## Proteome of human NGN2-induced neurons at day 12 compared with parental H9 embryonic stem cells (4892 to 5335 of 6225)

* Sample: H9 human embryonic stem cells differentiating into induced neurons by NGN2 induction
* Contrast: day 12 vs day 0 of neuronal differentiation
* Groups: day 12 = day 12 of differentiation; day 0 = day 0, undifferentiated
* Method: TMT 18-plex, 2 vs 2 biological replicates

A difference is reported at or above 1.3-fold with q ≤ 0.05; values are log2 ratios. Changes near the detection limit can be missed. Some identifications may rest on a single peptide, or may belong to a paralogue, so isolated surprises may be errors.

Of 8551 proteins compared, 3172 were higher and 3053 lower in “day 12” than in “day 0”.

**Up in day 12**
gene	accession	log2 ratio	consistent replicates
SCG5	P05408	+0.7	2/2
ERI3	O43414	+0.7	2/2
FNTB	P49356	+0.7	2/2
CDK19	Q9BWU1	+0.7	2/2
CCDC82	Q8N4S0	+0.7	2/2
LRRC8C	Q8TDW0	+0.7	2/2
ZFP64	Q9NTW7	+0.7	2/2
NTAQ1	Q96HA8	+0.7	2/2
CLN3	Q13286	+0.7	2/2
SORBS2	O94875	+0.7	2/2
KGD4	P82909	+0.7	2/2
HERC3	Q15034	+0.7	2/2
TUBB	P07437	+0.7	2/2
DOCK10	Q96BY6	+0.7	2/2
ILVBL	A1L0T0	+0.7	2/2
RPUSD1	Q9UJJ7	+0.7	2/2
NEK9	Q8TD19	+0.7	2/2
ADAM9	Q13443	+0.7	2/2
OS9	Q13438	+0.7	2/2
JPT2	Q9H910	+0.7	2/2
BDH2	Q9BUT1	+0.7	2/2
ADPRM	Q3LIE5	+0.7	2/2
LHPP	Q9H008	+0.7	2/2
PRPF19	Q9UMS4	+0.7	2/2
COX19	Q49B96	+0.7	2/2
UBE2F	Q969M7	+0.7	2/2
KIAA0232	Q92628	+0.7	2/2
MTMR3	Q13615	+0.7	2/2
RAD51C	O43502	+0.7	2/2
GTF2A1	P52655	+0.7	2/2
C12orf57	Q99622	+0.7	2/2
EIF4E3	Q8N5X7	+0.7	2/2
PPP1R37	O75864	+0.7	2/2
ERP44	Q9BS26	+0.7	2/2
POMK	Q9H5K3	+0.7	2/2
VPS35	Q96QK1	+0.6	2/2
KIF3A	Q9Y496	+0.6	2/2
FUNDC2	Q9BWH2	+0.6	2/2
SMURF2	Q9HAU4	+0.6	2/2
GLB1	P16278	+0.6	2/2
ZZEF1	O43149	+0.6	2/2
ZNF740	Q8NDX6	+0.6	2/2
ADD1	P35611	+0.6	2/2
ABCB6	Q9NP58	+0.6	2/2
ECM1	Q16610	+0.6	2/2
SGTA	O43765	+0.6	2/2
IFT56	A0AVF1	+0.6	2/2
MED12	Q93074	+0.6	2/2
COMMD4	Q9H0A8	+0.6	2/2
BTG1	P62324	+0.6	2/2
CIAO1	O76071	+0.6	2/2
TFDP2	Q14188	+0.6	2/2
ALAD	P13716	+0.6	2/2
ZNF791	Q3KP31	+0.6	2/2
UBP1	Q9NZI7	+0.6	2/2
AHNAK2	Q8IVF2	+0.6	2/2
P2RX4	Q99571	+0.6	2/2
WFS1	O76024	+0.6	2/2
RAB10	P61026	+0.6	2/2
FAIM	Q9NVQ4	+0.6	2/2
AP4M1	O00189	+0.6	2/2
GRK2	P25098	+0.6	2/2
TRIM13	O60858	+0.6	2/2
EXOC4	Q96A65	+0.6	2/2
RBCK1	Q9BYM8	+0.6	2/2
RAB7A	P51149	+0.6	2/2
C1orf43	Q9BWL3	+0.6	2/2
SMAD1	Q15797	+0.6	2/2
WASHC2A	Q641Q2	+0.6	2/2
TANC1	Q9C0D5	+0.6	2/2
RRAGC	Q9HB90	+0.6	2/2
FBN2	P35556	+0.6	2/2
TBP	P20226	+0.6	2/2
ACAT1	P24752	+0.6	2/2
GYG1	P46976	+0.6	2/2
TSPYL4	Q9UJ04	+0.6	2/2
ATE1	O95260	+0.6	2/2
CDC42BPA	Q5VT25	+0.6	2/2
RNPEP	Q9H4A4	+0.6	2/2
CRK	P46108	+0.6	2/2
CACNA2D2	Q9NY47	+0.6	2/2
FH	P07954	+0.6	2/2
GPR107	Q5VW38	+0.6	2/2
ABHD14B	Q96IU4	+0.6	2/2
DLST	P36957	+0.6	2/2
TBL2	Q9Y4P3	+0.6	2/2
AP4B1	Q9Y6B7	+0.6	2/2
MARF1	Q9Y4F3	+0.6	2/2
TJP1	Q07157	+0.6	2/2
OGFRL1	Q5TC84	+0.6	2/2
KLHL15	Q96M94	+0.6	2/2
WDR81	Q562E7	+0.6	2/2
WWOX	Q9NZC7	+0.6	2/2
ABCD1	P33897	+0.6	2/2
HNRNPUL1	Q9BUJ2	+0.6	2/2
JAK2	O60674	+0.6	2/2
IP6K1	Q92551	+0.6	2/2
HEXA	P06865	+0.6	2/2
RAB23	Q9ULC3	+0.6	2/2
PPP1CA	P62136	+0.6	2/2
ZNF276	Q8N554	+0.6	2/2
DDX6	P26196	+0.6	2/2
FBXL4	Q9UKA2	+0.6	2/2
ACSS2	Q9NR19	+0.6	2/2
MIS12	Q9H081	+0.6	2/2
GNB1L	Q9BYB4	+0.6	2/2
PLCD3	Q8N3E9	+0.6	2/2
KIF13A	Q9H1H9	+0.6	2/2
TEAD1	P28347	+0.6	2/2
RCBTB1	Q8NDN9	+0.6	2/2
RSPRY1	Q96DX4	+0.6	2/2
LRP11	Q86VZ4	+0.6	2/2
TAB2	Q9NYJ8	+0.6	2/2
TAMM41	Q96BW9	+0.6	2/2
FOXK2	Q01167	+0.6	2/2
UBXN2B	Q14CS0	+0.6	2/2
NCOA2	Q15596	+0.6	2/2
BNIP1	Q12981	+0.6	2/2
NAB2	Q15742	+0.6	2/2
PRPF39	Q86UA1	+0.6	2/2
AP1S1	P61966	+0.6	2/2
DOP1A	Q5JWR5	+0.6	2/2
UBXN1	Q04323	+0.6	2/2
CIC	Q96RK0	+0.6	2/2
BCL2L13	Q9BXK5	+0.6	2/2
MAN2A2	P49641	+0.6	2/2
RAB3C	Q96E17	+0.6	2/2
HSD17B12	Q53GQ0	+0.6	2/2
SLC30A9	Q6PML9	+0.6	2/2
RXRG	P48443	+0.6	2/2
VDAC3	Q9Y277	+0.6	2/2
UNK	Q9C0B0	+0.6	2/2
ZBTB46	Q86UZ6	+0.6	2/2
ALKBH6	Q3KRA9	+0.6	2/2
STRIP1	Q5VSL9	+0.6	2/2
COX14	Q96I36	+0.6	2/2
ATG2B	Q96BY7	+0.6	2/2
KMT5C	Q86Y97	+0.6	2/2
NTPCR	Q9BSD7	+0.6	2/2
ZHX3	Q9H4I2	+0.6	2/2
RING1	Q06587	+0.6	2/2
PPP2R5D	Q14738	+0.6	2/2
AIMP2	Q13155	+0.6	2/2
P4HA2	O15460	+0.6	2/2
RPA2	P15927	+0.6	2/2
PRUNE1	Q86TP1	+0.6	2/2
DR1	Q01658	+0.6	2/2
ATP6V1A	P38606	+0.6	2/2
SLC35A4	L0R6Q1	+0.6	2/2
VPS54	Q9P1Q0	+0.6	2/2
TUBGCP3	Q96CW5	+0.6	2/2
RHOA	P61586	+0.6	2/2
PPP2CB	P62714	+0.6	2/2
BIN1	O00499	+0.6	2/2
MRPL30	Q8TCC3	+0.6	2/2
ADGRL2	O95490	+0.6	2/2
IMMT	Q16891	+0.6	2/2
BLTP1	Q2LD37	+0.6	2/2
FAM120B	Q96EK7	+0.6	2/2
ZBTB10	Q96DT7	+0.6	2/2
HECW1	Q76N89	+0.6	2/2
NUAK1	O60285	+0.6	2/2
RNF13	O43567	+0.6	2/2
ARHGAP39	Q9C0H5	+0.6	2/2
NFKBIL1	Q9UBC1	+0.6	2/2
DCAF7	P61962	+0.6	2/2
SEC31A	O94979	+0.6	2/2
ADPRS	Q9NX46	+0.6	2/2
MYL6	P60660	+0.6	2/2
HMG20A	Q9NP66	+0.6	2/2
FAH	P16930	+0.6	2/2
MVK	Q03426	+0.6	2/2
RNF121	Q9H920	+0.6	2/2
TBC1D16	Q8TBP0	+0.6	2/2
PANK2	Q9BZ23	+0.6	2/2
ATP11B	Q9Y2G3	+0.6	2/2
H2AX	P16104	+0.6	2/2
GALM	Q96C23	+0.6	2/2
CHMP4B	Q9H444	+0.6	2/2
KPTN	Q9Y664	+0.6	2/2
PPCS	Q9HAB8	+0.6	2/2
MTMR4	Q9NYA4	+0.6	2/2
SUCLG2	Q96I99	+0.6	2/2
TBC1D9B	Q66K14	+0.6	2/2
FRS2	Q8WU20	+0.6	2/2
KIAA1549L	Q6ZVL6	+0.6	2/2
MTHFR	P42898	+0.6	2/2
H2BC26	Q8N257	+0.6	2/2
RWDD2B	P57060	+0.6	2/2
TET1	Q8NFU7	+0.6	2/2
NDUFAF5	Q5TEU4	+0.6	2/2
DUSP3	P51452	+0.6	2/2
ACTR2	P61160	+0.6	2/2
FBH1	Q8NFZ0	+0.6	2/2
TMEM205	Q6UW68	+0.6	2/2
DIABLO	Q9NR28	+0.6	2/2
OSTC	Q9NRP0	+0.6	2/2
CDAN1	Q8IWY9	+0.6	2/2
POLK	Q9UBT6	+0.6	2/2
SEPTIN9	Q9UHD8	+0.6	2/2
NEXN	Q0ZGT2	+0.6	2/2
CS	O75390	+0.6	2/2
GSS	P48637	+0.6	2/2
TBCCD1	Q9NVR7	+0.6	2/2
CAMK2G	Q13555	+0.6	2/2
CD248	Q9HCU0	+0.6	2/2
CTNS	O60931	+0.6	2/2
RDX	P35241	+0.6	2/2
NCOA7	Q8NI08	+0.6	2/2
CMAS	Q8NFW8	+0.6	2/2
ERCC6	Q03468	+0.6	2/2
PRDM11	A0A087WWZ6	+0.6	2/2
GAS6	Q14393	+0.6	2/2
TBCC	Q15814	+0.6	2/2
DDRGK1	Q96HY6	+0.6	2/2
RAB28	P51157	+0.6	2/2
ANKFY1	Q9P2R3	+0.6	2/2
HECTD3	Q5T447	+0.6	2/2
ERLEC1	Q96DZ1	+0.6	2/2
CCDC73	Q6ZRK6	+0.6	2/2
SOX4	Q06945	+0.6	2/2
FUNDC1	Q8IVP5	+0.6	2/2

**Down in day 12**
gene	accession	log2 ratio	consistent replicates
SCUBE2	Q9NQ36	-0.6	2/2
RPS6KA6	Q9UK32	-0.6	2/2
MTDH	Q86UE4	-0.6	2/2
EXOSC3	Q9NQT5	-0.6	2/2
ZNF131	P52739	-0.6	2/2
CDC25B	P30305	-0.6	2/2
EIF3K	Q9UBQ5	-0.6	2/2
KHDRBS1	Q07666	-0.6	2/2
MTR	Q99707	-0.6	2/2
SYF2	O95926	-0.6	2/2
PLEKHG3	A1L390	-0.6	2/2
MRPL45	Q9BRJ2	-0.6	2/2
MAP3K4	Q9Y6R4	-0.6	2/2
ELP2	Q6IA86	-0.6	2/2
FAN1	Q9Y2M0	-0.6	2/2
MRS2	Q9HD23	-0.6	2/2
NCKIPSD	Q9NZQ3	-0.6	2/2
KIF7	Q2M1P5	-0.6	2/2
LPCAT4	Q643R3	-0.6	2/2
SPA17	Q15506	-0.6	2/2
RANBP10	Q6VN20	-0.6	2/2
ATP13A2	Q9NQ11	-0.6	2/2
CDC40	O60508	-0.6	2/2
SYNGR1	O43759	-0.6	2/2
HELB	Q8NG08	-0.6	2/2
RPP25L	Q8N5L8	-0.6	2/2
C2CD3	Q4AC94	-0.6	2/2
RPS6	P62753	-0.6	2/2
TCF20	Q9UGU0	-0.6	2/2
AGFG1	P52594	-0.6	2/2
CPSF3	Q9UKF6	-0.6	2/2
DNAJC19	Q96DA6	-0.6	2/2
CARD10	Q9BWT7	-0.6	2/2
PA2G4	Q9UQ80	-0.6	2/2
IQGAP3	Q86VI3	-0.6	2/2
SYAP1	Q96A49	-0.6	2/2
POLA2	Q14181	-0.6	2/2
CTDP1	Q9Y5B0	-0.6	2/2
MRPL58	Q14197	-0.6	2/2
RNF216	Q9NWF9	-0.6	2/2
ITPR2	Q14571	-0.6	2/2
DPAGT1	Q9H3H5	-0.6	2/2
RPS6KB2	Q9UBS0	-0.6	2/2
VARS2	Q5ST30	-0.6	2/2
TAF1D	Q9H5J8	-0.6	2/2
PGP	A6NDG6	-0.6	2/2
RXYLT1	Q9Y2B1	-0.6	2/2
GATC	O43716	-0.6	2/2
HSPBAP1	Q96EW2	-0.6	2/2
MAD2L2	Q9UI95	-0.6	2/2
DCAF8	Q5TAQ9	-0.6	2/2
SFXN2	Q96NB2	-0.6	2/2
ASS1	P00966	-0.6	2/2
CEP89	Q96ST8	-0.6	2/2
PRRC2A	P48634	-0.6	2/2
PHKA2	P46019	-0.6	2/2
ANAPC16	Q96DE5	-0.6	2/2
CDK9	P50750	-0.6	2/2
NME7	Q9Y5B8	-0.6	2/2
MARS2	Q96GW9	-0.6	2/2
ANKRD40	Q6AI12	-0.6	2/2
EFTUD2	Q15029	-0.6	2/2
RNF8	O76064	-0.6	2/2
TIMELESS	Q9UNS1	-0.6	2/2
EIF3L	Q9Y262	-0.6	2/2
RIT1	Q92963	-0.6	2/2
PIR	O00625	-0.6	2/2
NOSIP	Q9Y314	-0.6	2/2
NELL2	Q99435	-0.6	2/2
TMOD1	P28289	-0.6	2/2
PHB1	P35232	-0.6	2/2
PEAK1	Q9H792	-0.6	2/2
ZW10	O43264	-0.6	2/2
SAR1A	Q9NR31	-0.6	2/2
TSR2	Q969E8	-0.6	2/2
ACVR2B	Q13705	-0.6	2/2
STAU1	O95793	-0.6	2/2
RBBP7	Q16576	-0.6	2/2
MRPL34	Q9BQ48	-0.6	2/2
CCDC71	Q8IV32	-0.6	2/2
PHF8	Q9UPP1	-0.6	2/2
ATP7B	P35670	-0.6	2/2
KIF4A	O95239	-0.6	2/2
RUVBL2	Q9Y230	-0.6	2/2
CCDC120	Q96HB5	-0.6	2/2
ACBD3	Q9H3P7	-0.6	2/2
MGMT	P16455	-0.6	2/2
TRIOBP	Q9H2D6	-0.6	2/2
TENM3	Q9P273	-0.6	2/2
B4GALT3	O60512	-0.6	2/2
PIP5K1A	Q99755	-0.6	2/2
RBM17	Q96I25	-0.6	2/2
KIRREL1	Q96J84	-0.6	2/2
ASAP3	Q8TDY4	-0.6	2/2
PTAR1	Q7Z6K3	-0.6	2/2
EIF6	P56537	-0.6	2/2
SMC3	Q9UQE7	-0.6	2/2
TEX10	Q9NXF1	-0.6	2/2
SPON1	Q9HCB6	-0.6	2/2
ZC3H3	Q8IXZ2	-0.6	2/2
CCT8	P50990	-0.6	2/2
CTDSPL2	Q05D32	-0.6	2/2
INTS6	Q9UL03	-0.6	2/2
FARSA	Q9Y285	-0.6	2/2
NAP1L1	P55209	-0.6	2/2
ZMYM4	Q5VZL5	-0.6	2/2
PNN	Q9H307	-0.6	2/2
DNTTIP1	Q9H147	-0.6	2/2
EDRF1	Q3B7T1	-0.6	2/2
LRP5	O75197	-0.6	2/2
THOP1	P52888	-0.6	2/2
MYADM	Q96S97	-0.6	2/2
MRPS31	Q92665	-0.6	2/2
CCT6A	P40227	-0.6	2/2
CDC27	P30260	-0.6	2/2
SLC30A7	Q8NEW0	-0.6	2/2
ATP13A3	Q9H7F0	-0.6	2/2
FAM117B	Q6P1L5	-0.6	2/2
SSBP1	Q04837	-0.6	2/2
RASA2	Q15283	-0.5	2/2
CTNNBIP1	Q9NSA3	-0.5	2/2
SAMD4A	Q9UPU9	-0.5	2/2
MMTAG2	Q9BU76	-0.5	2/2
PRPF3	O43395	-0.5	2/2
MRPS22	P82650	-0.5	2/2
PLEKHA5	Q9HAU0	-0.5	2/2
TIPIN	Q9BVW5	-0.5	2/2
EEF1B2	P24534	-0.5	2/2
GFRA3	O60609	-0.5	2/2
CNOT2	Q9NZN8	-0.5	2/2
ANKRD52	Q8NB46	-0.5	2/2
DNAH5	Q8TE73	-0.5	2/2
FCF1	Q9Y324	-0.5	2/2
ARL14EP	Q8N8R7	-0.5	2/2
GPATCH8	Q9UKJ3	-0.5	2/2
BTBD10	Q9BSF8	-0.5	2/2
TCEAL9	Q9UHQ7	-0.5	2/2
ZNF48	Q96MX3	-0.5	2/2
FANCA	O15360	-0.5	2/2
AHNAK	Q09666	-0.5	2/2
PRMT7	Q9NVM4	-0.5	2/2
EXOSC2	Q13868	-0.5	2/2
PRRG1	O14668	-0.5	2/2
NUP43	Q8NFH3	-0.5	2/2
GINS3	Q9BRX5	-0.5	2/2
ZNF408	Q9H9D4	-0.5	2/2
RRM2	P31350	-0.5	2/2
GFOD1	Q9NXC2	-0.5	2/2
TRIP11	Q15643	-0.5	2/2
LRRC45	Q96CN5	-0.5	2/2
RNPS1	Q15287	-0.5	2/2
PRPF40B	Q6NWY9	-0.5	2/2
CHD2	O14647	-0.5	2/2
GIPC1	O14908	-0.5	2/2
SLC25A17	O43808	-0.5	2/2
RBM33	Q96EV2	-0.5	2/2
GTPBP2	Q9BX10	-0.5	2/2
GLB1L2	Q8IW92	-0.5	2/2
SFR1	Q86XK3	-0.5	2/2
RBM7	Q9Y580	-0.5	2/2
GLG1	Q92896	-0.5	2/2
STK33	Q9BYT3	-0.5	2/2
RNF126	Q9BV68	-0.5	2/2
FLVCR1	Q9Y5Y0	-0.5	2/2
CABIN1	Q9Y6J0	-0.5	2/2
SNAPC3	Q92966	-0.5	2/2
IRF2	P14316	-0.5	2/2
PSPH	P78330	-0.5	2/2
NAA10	P41227	-0.5	2/2
EIF1AD	Q8N9N8	-0.5	2/2
CCNL1	Q9UK58	-0.5	2/2
SETDB1	Q15047	-0.5	2/2
PICK1	Q9NRD5	-0.5	2/2
SELENOW	P63302	-0.5	2/2
MZT2A	Q6P582	-0.5	2/2
FBXO28	Q9NVF7	-0.5	2/2
SMG5	Q9UPR3	-0.5	2/2
WDR83	Q9BRX9	-0.5	2/2
TAOK3	Q9H2K8	-0.5	2/2
PDHX	O00330	-0.5	2/2
RAD1	O60671	-0.5	2/2
WRAP53	Q9BUR4	-0.5	2/2
GAN	Q9H2C0	-0.5	2/2
CHD4	Q14839	-0.5	2/2
FBLL1	A6NHQ2	-0.5	2/2
UBL4A	P11441	-0.5	2/2
ZNHIT6	Q9NWK9	-0.5	2/2
FANCG	O15287	-0.5	2/2
MFAP1	P55081	-0.5	2/2
RCC1L	Q96I51	-0.5	2/2
PSMD14	O00487	-0.5	2/2
VMA21	Q3ZAQ7	-0.5	2/2
GSPT1	P15170	-0.5	2/2
OCIAD1	Q9NX40	-0.5	2/2
MRPS25	P82663	-0.5	2/2
DPH5	Q9H2P9	-0.5	2/2
CRCP	O75575	-0.5	2/2
CYFIP1	Q7L576	-0.5	2/2
EXOSC8	Q96B26	-0.5	2/2
TIAM1	Q13009	-0.5	2/2
PRKD2	Q9BZL6	-0.5	2/2
POLDIP2	Q9Y2S7	-0.5	2/2
ALKBH2	Q6NS38	-0.5	2/2
YY1	P25490	-0.5	2/2
LSM12	Q3MHD2	-0.5	2/2
PUM1	Q14671	-0.5	2/2
QKI	Q96PU8	-0.5	2/2
ITPA	Q9BY32	-0.5	2/2
RAVER2	Q9HCJ3	-0.5	2/2
EXOSC9	Q06265	-0.5	2/2
PMPCB	O75439	-0.5	2/2
SRBD1	Q8N5C6	-0.5	2/2
FMNL1	O95466	-0.5	2/2
BRINP1	O60477	-0.5	2/2
CPNE8	Q86YQ8	-0.5	2/2
HNRNPM	P52272	-0.5	2/2
ZNF691	Q5VV52	-0.5	2/2
GPATCH2	Q9NW75	-0.5	2/2
CRY1	Q16526	-0.5	2/2
TAF7	Q15545	-0.5	2/2
TCEA1	P23193	-0.5	2/2
NIPBL	Q6KC79	-0.5	2/2